## Golgin subfamily A member 7B (GOLGA7B) in Homo sapiens

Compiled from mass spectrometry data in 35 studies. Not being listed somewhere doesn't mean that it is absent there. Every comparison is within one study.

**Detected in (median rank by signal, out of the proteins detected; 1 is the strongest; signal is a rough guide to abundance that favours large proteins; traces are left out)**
  temporal cortex | no. 1800 of 4800 (2 studies, 1500 to 2000)
  MUTZ-3 cells | no. 1800 of 4200 (1 study)
  substantia nigra | no. 2000 of 5000 (2 studies, 1400 to 2600)
  cerebral cortex | no. 2800 of 5600 (3 studies, 1500 to 3500)
  PANC-1 cells | no. 4000 of 8600 (1 study)
  CA1 region of hippocampus | no. 3200 of 5300 (1 study)
  SK-MEL-239 cells | no. 3000 of 4700 (1 study)
  iPSC-derived neurons | no. 4000 of 7600 (2 studies, 3500 to 4600)
  K029A cells | no. 4000 of 6600 (1 study)
  prefrontal cortex | no. 4500 of 8500 (1 study)
  hippocampus | no. 3700 of 5300 (1 study)
  microglia | no. 4300 of 7200 (1 study)
  mobilized peripheral blood CD34+ cells | no. 5100 of 8300 (1 study)
  skin organoid epidermis | no. 4900 of 7100 (1 study)
  leukemic stem/progenitor cells | no. 5200 of 7800 (1 study)
  SU.86.86 cells | no. 5300 of 7900 (1 study)
  SW1463 cells | no. 5600 of 8600 (1 study)
  head and neck squamous cell carcinoma tumor | no. 6400 of 9200 (1 study)

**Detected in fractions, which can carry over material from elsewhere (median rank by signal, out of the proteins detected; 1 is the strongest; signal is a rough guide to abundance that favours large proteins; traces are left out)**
  iPSC-derived motor neurons, synaptosomes | no. 780 of 3300 (1 study)
  brain white matter, myelin | no. 1300 of 4600 (1 study)
  A549 cells, early endosomes (Homo sapiens with Influenza A virus) | no. 1800 of 7400 (1 study)
  A549 cells, late endosomes (Homo sapiens with Influenza A virus) | no. 2100 of 7200 (1 study)

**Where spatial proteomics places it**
  plasma membrane | iNeurons

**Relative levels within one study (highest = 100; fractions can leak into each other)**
  upper aerodigestive tract cancer cell lines 100, bone cancer cell lines 85, esophagus cancer cell lines 79, pancreas cancer cell lines 71, down to haematopoietic and lymphoid cancer cell lines 31
  SUM149PT cells 100, T47D cells 27, BT-20 cells 27, HCC1419 cells 26, down to CAL-51 cells 13
  fractions of MDA-MB-231 cells: blebbisomes 100, small extracellular vesicles 10

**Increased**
  Ngn2-induced neurons (18 days) vs hiPSCs, in human hiPSC-derived Ngn2-induced neurons vs human hiPSCs: 9.6-fold (n=2)
  day 8 vs day 0 of neuronal differentiation, in H9 human embryonic stem cells differentiating into induced neurons by NGN2 induction: 1.7-fold (n=2)
  day 10 vs day 0 of neuronal differentiation, in H9 human embryonic stem cells differentiating into induced neurons by NGN2 induction: 2-fold (n=2)
  day 12 vs day 0 of neuronal differentiation, in H9 human embryonic stem cells differentiating into induced neurons by NGN2 induction: 1.9-fold (n=2)
  day 3 of neuronal differentiation vs undifferentiated iPSCs, in human KOLF2.1J iPSCs differentiated into neurons in culture: quantified only in day 3 (n=5)
  day 7 of neuronal differentiation vs undifferentiated iPSCs, in human KOLF2.1J iPSCs differentiated into neurons in culture: quantified only in day 7 (n=5)
  day 10 of neuronal differentiation vs undifferentiated iPSCs, in human KOLF2.1J iPSCs differentiated into neurons in culture: quantified only in day 10 (n=5)
  day 14 of neuronal differentiation vs undifferentiated iPSCs, in human KOLF2.1J iPSCs differentiated into neurons in culture: quantified only in day 14 (n=5); this study has 2 more such comparisons
  MYLIP knockdown vs non-targeting control, in lysosomes isolated by Lyso-IP from human K562 CRISPRi cells (total lysosomal extract): 1.5-fold (n=3)
  ATP6V1E1 knockdown vs non-targeting control, in lysosomes isolated by Lyso-IP from human K562 CRISPRi cells (total lysosomal extract): 1.4-fold (n=3)
  RMC-7977 (168 h) vs DMSO, in human PANC-1 pancreatic cancer cells: 1.7-fold (n=3)

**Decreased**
  chronic BRAF-inhibitor resistant vs parental, both DMSO-treated, in human K029A melanoma cells: 2.8-fold (n=3)
  pitavastatin plus GGPP vs pitavastatin alone, in BRAF-inhibitor resistant cells, in human K029A melanoma cells: 1.4-fold (n=3)
  squamous cell carcinoma vs adenocarcinoma, in early-stage non-small cell lung cancer tumours: 1.8-fold (n=32)
  large cell carcinoma vs adenocarcinoma, in early-stage non-small cell lung cancer tumours: 1.6-fold (n=22)

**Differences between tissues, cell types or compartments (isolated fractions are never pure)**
  density fraction 4 (endo-lysosomal-enriched EVs) vs fraction 1 (plasma membrane-enriched EVs), in extracellular vesicles isolated by density gradient from postmortem brain tissue of individuals with Alzheimer's disease: 1.9-fold lower (n=8)
  density fraction 8 vs fraction 1, in extracellular vesicles isolated by density gradient from postmortem brain tissue of individuals with Alzheimer's disease: 2.9-fold lower (n=5)
  isolated cerebral vessels vs bulk cortical tissue, in cortical brain tissue of healthy adult humans: 9.1-fold lower (n=4)
  cultured fibroblasts vs cultured keratinocytes, in Homo sapiens: quantified only in keratinocytes (n=5)